**Tc00.1047053510303.50, Deoxyribose-phosphate aldolase, putative in Trypanosoma cruzi**

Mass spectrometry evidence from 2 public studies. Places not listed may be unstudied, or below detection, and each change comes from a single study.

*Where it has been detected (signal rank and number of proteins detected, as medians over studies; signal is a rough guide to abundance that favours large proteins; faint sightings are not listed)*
* cultured cells — no. 420 of 1900 (1 study)
* cultured cells — no. 430 of 1900 (1 study)
* epimastigotes — no. 4100 of 7500 (1 study)